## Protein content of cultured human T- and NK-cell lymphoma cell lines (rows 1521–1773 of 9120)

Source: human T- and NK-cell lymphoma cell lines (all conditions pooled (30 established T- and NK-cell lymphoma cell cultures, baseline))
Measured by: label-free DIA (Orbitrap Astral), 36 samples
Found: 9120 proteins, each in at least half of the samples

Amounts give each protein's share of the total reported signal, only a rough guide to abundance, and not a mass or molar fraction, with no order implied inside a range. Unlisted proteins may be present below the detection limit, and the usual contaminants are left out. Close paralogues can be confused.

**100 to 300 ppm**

| symbol | protein |
| --- | --- |
| AAMP | Angio-associated migratory cell protein |
| AARSD1 | Alanyl-tRNA editing protein Aarsd1 |
| ACTBL2 | Beta-actin-like protein 2 |
| ADISSP | Adipose-secreted signaling protein |
| ANKRD17 | Ankyrin repeat domain-containing protein 17 |
| AP2M1 | AP-2 complex subunit mu |
| AP3D1 | AP-3 complex subunit delta-1 |
| APIP | Methylthioribulose-1-phosphate dehydratase |
| APOL6 | Apolipoprotein L6 |
| APPL1 | DCC-interacting protein 13-alpha |
| ARF6 | ADP-ribosylation factor 6 |
| ARFIP1 | Arfaptin-1 |
| ARGLU1 | Arginine and glutamate-rich protein 1 |
| ARL8A | ADP-ribosylation factor-like protein 8A |
| ARPP19 | cAMP-regulated phosphoprotein 19 |
| ATP2A2 | Sarcoplasmic/endoplasmic reticulum calcium ATPase 2 |
| BTG3 | Protein BTG3 |
| CCNK | Cyclin-K |
| CHMP5 | Charged multivesicular body protein 5 |
| CHST2 | Carbohydrate sulfotransferase 2 |
| CLINT1 | Clathrin interactor 1 |
| COPS2 | COP9 signalosome complex subunit 2 |
| CTR9 | RNA polymerase-associated protein CTR9 homolog |
| CYB5R3 | NADH-cytochrome b5 reductase 3 |
| DDX20 | Probable ATP-dependent RNA helicase DDX20 |
| DIMT1 | Dimethyladenosine transferase |
| DNAJA4 | DnaJ homolog subfamily A member 4 |
| DYNLL2 | Dynein light chain 2, cytoplasmic |
| EDRF1 | Erythroid differentiation-related factor 1 |
| EIF2B5 | Translation initiation factor eIF2B subunit epsilon |
| ETHE1 | Persulfide dioxygenase ETHE1, mitochondrial |
| EXOSC4 | Exosome complex component RRP41 |
| GABPA | GA-binding protein alpha chain |
| GCLC | Glutamate--cysteine ligase catalytic subunit |
| GNB1 | Guanine nucleotide-binding protein G(I)/G(S)/G(T) subunit beta-1 |
| GNPNAT1 | Glucosamine 6-phosphate N-acetyltransferase |
| HAGH | Hydroxyacylglutathione hydrolase, mitochondrial |
| HDHD5 | Haloacid dehalogenase-like hydrolase domain-containing 5 |
| HEATR1 | HEAT repeat-containing protein 1 |
| HLA-B | HLA class I histocompatibility antigen, B alpha chain |
| HLA-DRA | HLA class II histocompatibility antigen, DR alpha chain |
| HNRNPH2 | Heterogeneous nuclear ribonucleoprotein H2 |
| HNRNPLL | Heterogeneous nuclear ribonucleoprotein L-like |
| IMPDH1 | Inosine-5'-monophosphate dehydrogenase 1 |
| KIF2C | Kinesin-like protein KIF2C |
| KLC1 | Kinesin light chain 1 |
| KLC2 | Kinesin light chain 2 |
| KYAT3 | Kynurenine--oxoglutarate transaminase 3 |
| LANCL2 | LanC-like protein 2 |
| LARP4B | La-related protein 4B |
| LARS2 | Leucine--tRNA ligase, mitochondrial |
| LGALS3 | Galectin-3 |
| LYPLA2 | Acyl-protein thioesterase 2 |
| MAP1B | Microtubule-associated protein 1B |
| MAP1LC3B2/MAP1LC3B | Microtubule-associated protein 1 light chain 3 beta 2 |
| MAPK1IP1L | MAPK-interacting and spindle-stabilizing protein-like |
| MCCC2 | Methylcrotonoyl-CoA carboxylase beta chain, mitochondrial |
| ME3 | NADP-dependent malic enzyme, mitochondrial |
| MEMO1 | Protein MEMO1 |
| MICAL2 | [F-actin]-monooxygenase MICAL2 |
| MVP | Major vault protein |
| NAGK | N-acetyl-D-glucosamine kinase |
| NSF | Vesicle-fusing ATPase |
| NTMT1 | N-terminal Xaa-Pro-Lys N-methyltransferase 1 |
| NUP160 | Nuclear pore complex protein Nup160 |
| NUP58 | Nucleoporin p58/p45 |
| PBK | Lymphokine-activated killer T-cell-originated protein kinase |
| PDS5A | Sister chromatid cohesion protein PDS5 homolog A |
| PDS5B | Sister chromatid cohesion protein PDS5 homolog B |
| PDXP | Chronophin |
| PES1 | Pescadillo homolog |
| PITRM1 | Presequence protease, mitochondrial |
| PPIL1 | Peptidyl-prolyl cis-trans isomerase-like 1 |
| PPP6C | Serine/threonine-protein phosphatase 6 catalytic subunit |
| PRKAR2A | cAMP-dependent protein kinase type II-alpha regulatory subunit |
| PRPF40B | Pre-mRNA-processing factor 40 homolog B |
| PTCD3 | Small ribosomal subunit protein mS39 |
| RAB3GAP2 | Rab3 GTPase-activating protein non-catalytic subunit |
| RBM42 | RNA-binding protein 42 |
| RELA | Transcription factor p65 |
| RMDN1 | Regulator of microtubule dynamics protein 1 |
| RNF114 | E3 ubiquitin-protein ligase RNF114 |
| RNF181 | E3 ubiquitin-protein ligase RNF181 |
| RPN2 | Dolichyl-diphosphooligosaccharide--protein glycosyltransferase subunit 2 |
| SAMHD1 | Deoxynucleoside triphosphate triphosphohydrolase SAMHD1 |
| SCAMP3 | Secretory carrier-associated membrane protein 3 |
| SCFD1 | Sec1 family domain-containing protein 1 |
| SLC3A2 | Amino acid transporter heavy chain SLC3A2 |
| SMG7 | Nonsense-mediated mRNA decay factor SMG7 |
| SNRPF | Small nuclear ribonucleoprotein F |
| SNW1 | SNW domain-containing protein 1 |
| SNX1 | Sorting nexin-1 |
| SNX2 | Sorting nexin-2 |
| SUCLG2 | Succinate--CoA ligase [GDP-forming] subunit beta, mitochondrial |
| SYNGR2 | Synaptogyrin-2 |
| TBRG4 | FAST kinase domain-containing protein 4 |
| TES | Testin |
| TFRC | Transferrin receptor protein 1 |
| TIGAR | Fructose-2,6-bisphosphatase TIGAR |
| TP53RK | EKC/KEOPS complex subunit TP53RK |
| TRMT6 | tRNA (adenine(58)-N(1))-methyltransferase non-catalytic subunit TRM6 |
| UAP1L1 | UDP-N-acetylhexosamine pyrophosphorylase-like protein 1 |
| UBE2C | Ubiquitin-conjugating enzyme E2 C |
| UBE2O | (E3-independent) E2 ubiquitin-conjugating enzyme |
| UBE2S | Ubiquitin-conjugating enzyme E2 S |
| VAV1 | Proto-oncogene vav |
| VPS29 | Vacuolar protein sorting-associated protein 29 |
| WDR18 | WD repeat-containing protein 18 |
| XRCC1 | DNA repair protein XRCC1 |
| YARS2 | Tyrosine--tRNA ligase, mitochondrial |

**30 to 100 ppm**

| gene | name |
| --- | --- |
| ACAA1 | 3-ketoacyl-CoA thiolase, peroxisomal |
| ACBD3 | Golgi resident protein GCP60 |
| ACIN1 | Apoptotic chromatin condensation inducer in the nucleus |
| ACO1 | Cytoplasmic aconitate hydratase |
| ADD1 | Alpha-adducin |
| AHCTF1 | Protein ELYS |
| ANXA11 | Annexin A11 |
| AP2S1 | AP-2 complex subunit sigma |
| ARFGAP2 | ADP-ribosylation factor GTPase-activating protein 2 |
| ATP1B3 | Sodium/potassium-transporting ATPase subunit beta-3 |
| ATP6V1G1 | V-type proton ATPase subunit G 1 |
| BAX | Apoptosis regulator BAX |
| BBS9 | Protein PTHB1 |
| BCAT2 | Branched-chain-amino-acid aminotransferase, mitochondrial |
| BPNT1 | 3'(2'),5'-bisphosphate nucleotidase 1 |
| BST2 | Bone marrow stromal antigen 2 |
| BYSL | Bystin |
| C11orf98 | Uncharacterized protein C11orf98 |
| C9orf78 | Splicing factor C9orf78 |
| CARS2 | Probable cysteine--tRNA ligase, mitochondrial |
| CASP1 | Caspase-1 |
| CAST | Calpastatin |
| CD44 | CD44 antigen |
| CDK9 | Cyclin-dependent kinase 9 |
| CLNS1A | Methylosome subunit pICln |
| CMTR1 | Cap-specific mRNA (nucleoside-2'-O-)-methyltransferase 1 |
| COMMD2 | COMM domain-containing protein 2 |
| COMT | Catechol O-methyltransferase |
| CPSF2 | Cleavage and polyadenylation specificity factor subunit 2 |
| CSNK2A2 | Casein kinase II subunit alpha' |
| CWC15 | Spliceosome-associated protein CWC15 homolog |
| DCTD | Deoxycytidylate deaminase |
| DDI2 | Protein DDI1 homolog 2 |
| DDX27 | Probable ATP-dependent RNA helicase DDX27 |
| DDX49 | Probable ATP-dependent RNA helicase DDX49 |
| DRAP1 | Dr1-associated corepressor |
| DRG2 | Developmentally-regulated GTP-binding protein 2 |
| EHD1 | EH domain-containing protein 1 |
| EHD3 | EH domain-containing protein 3 |
| ELAVL4 | ELAV-like protein 4 |
| ELP3 | Elongator complex protein 3 |
| ERI1 | 3'-5' exoribonuclease 1 |
| ESYT2 | Extended synaptotagmin-2 |
| FAHD2A | Oxaloacetate tautomerase FAHD2A, mitochondrial |
| FDX1 | Adrenodoxin, mitochondrial |
| FKBP11 | Peptidyl-prolyl cis-trans isomerase FKBP11 |
| GIGYF2 | GRB10-interacting GYF protein 2 |
| GLMN | Glomulin |
| GLTP | Glycolipid transfer protein |
| GMPPB | Mannose-1-phosphate guanylyltransferase catalytic subunit beta |
| GNS | N-acetylglucosamine-6-sulfatase |
| GOLGA3 | Golgin subfamily A member 3 |
| GTF2B | Transcription initiation factor IIB |
| GTPBP1 | GTP-binding protein 1 |
| GZMH | Granzyme H |
| HPCAL1 | Hippocalcin-like protein 1 |
| HPF1 | Histone PARylation factor 1 |
| IDH3G | Isocitrate dehydrogenase [NAD] subunit gamma, mitochondrial |
| IGBP1 | Immunoglobulin-binding protein 1 |
| IGF2R | Cation-independent mannose-6-phosphate receptor |
| IK | Protein Red |
| IWS1 | Protein IWS1 homolog |
| KPNA5 | Importin subunit alpha-6 |
| LARP7 | La-related protein 7 |
| LAS1L | Ribosomal biogenesis protein LAS1L |
| LRPAP1 | Alpha-2-macroglobulin receptor-associated protein |
| LSM1 | U6 snRNA-associated Sm-like protein LSm1 |
| MAP2K1 | Dual specificity mitogen-activated protein kinase kinase 1 |
| MAPK14 | Mitogen-activated protein kinase 14 |
| MRPL17 | Large ribosomal subunit protein bL17m |
| MRPL46 | Large ribosomal subunit protein mL46 |
| MRPS16 | Small ribosomal subunit protein bS16m |
| MRPS31 | Small ribosomal subunit protein mS31 |
| MRPS5 | Small ribosomal subunit protein uS5m |
| NAPG | Gamma-soluble NSF attachment protein |
| NEMF | Ribosome quality control complex subunit NEMF |
| NFKB1 | Nuclear factor NF-kappa-B p105 subunit |
| NHP2 | H/ACA ribonucleoprotein complex subunit 2 |
| NID1 | Nidogen-1 |
| NMI | N-myc-interactor |
| NTPCR | Cancer-related nucleoside-triphosphatase |
| NUBP1 | Cytosolic Fe-S cluster assembly factor NUBP1 |
| NUCB2 | Nucleobindin-2 |
| NUDCD3 | NudC domain-containing protein 3 |
| NUDT2 | Bis(5'-nucleosyl)-tetraphosphatase [asymmetrical] |
| NUP188 | Nucleoporin NUP188 |
| NUP210 | Nuclear pore membrane glycoprotein 210 |
| NUP43 | Nucleoporin Nup43 |
| OMA1 | Metalloendopeptidase OMA1, mitochondrial |
| OPA1 | Dynamin-like GTPase OPA1, mitochondrial |
| OTUD6B | Deubiquitinase OTUD6B |
| PEX19 | Peroxisomal biogenesis factor 19 |
| PHB1 | Prohibitin 1 |
| PLAA | Phospholipase A-2-activating protein |
| PLPBP | Pyridoxal phosphate homeostasis protein |
| POLD2 | DNA polymerase delta subunit 2 |
| POLR1B | DNA-directed RNA polymerase I subunit RPA2 |
| POLR1E | DNA-directed RNA polymerase I subunit RPA49 |
| POLR2A | DNA-directed RNA polymerase II subunit RPB1 |
| POLR2B | DNA-directed RNA polymerase II subunit RPB2 |
| POLR2H | DNA-directed RNA polymerases I, II, and III subunit RPABC3 |
| PPP1CB | Serine/threonine-protein phosphatase PP1-beta catalytic subunit |
| PTBP3 | Polypyrimidine tract-binding protein 3 |
| PURA | Transcriptional activator protein Pur-alpha |
| PUS1 | Pseudouridylate synthase 1 homolog |
| QTRT2 | Queuine tRNA-ribosyltransferase accessory subunit 2 |
| RAB10 | Ras-related protein Rab-10 |
| RAB27A | Ras-related protein Rab-27A |
| RAD21 | Double-strand-break repair protein rad21 homolog |
| RHOG | Rho-related GTP-binding protein RhoG |
| RIOX2 | Ribosomal oxygenase 2 |
| RSL1D1 | Ribosomal L1 domain-containing protein 1 |
| RSU1 | Ras suppressor protein 1 |
| SLC35A4 | SLC35A4 upstream open reading frame protein |
| SMARCC1 | SWI/SNF complex subunit SMARCC1 |
| SMCHD1 | Structural maintenance of chromosomes flexible hinge domain-containing protein 1 |
| SMN1 | Survival motor neuron protein |
| SNAP29 | Synaptosomal-associated protein 29 |
| SNRPGP15/SNRPG | Putative small nuclear ribonucleoprotein G-like protein 15 |
| SOD1 | Superoxide dismutase [Cu-Zn] |
| SRPRA | Signal recognition particle receptor subunit alpha |
| THOC2 | THO complex subunit 2 |
| THOC6 | THO complex subunit 6 |
| THOP1 | Thimet oligopeptidase |
| THUMPD1 | THUMP domain-containing protein 1 |
| THYN1 | Thymocyte nuclear protein 1 |
| TIMM13 | Mitochondrial import inner membrane translocase subunit Tim13 |
| TIMM8B | Mitochondrial import inner membrane translocase subunit Tim8 B |
| TLE3 | Transducin-like enhancer protein 3 |
| TMX3 | Protein disulfide-isomerase TMX3 |
| TRAPPC8 | Trafficking protein particle complex subunit 8 |
| TRMT1 | tRNA (guanine(26)-N(2))-dimethyltransferase |
| TRNT1 | CCA tRNA nucleotidyltransferase 1, mitochondrial |
| TXNRD1 | Thioredoxin reductase 1, cytoplasmic |
| UBE2E2 | Ubiquitin-conjugating enzyme E2 E2 |
| UBE2Z | Ubiquitin-conjugating enzyme E2 Z |
| UBL4A | Ubiquitin-like protein 4A |
| UBQLN2 | Ubiquilin-2 |
| UNC45A | Protein unc-45 homolog A |
| VPS25 | Vacuolar protein-sorting-associated protein 25 |
| WDHD1 | WD repeat and HMG-box DNA-binding protein 1 |
| WRNIP1 | ATPase WRNIP1 |
| YKT6 | Synaptobrevin homolog YKT6 |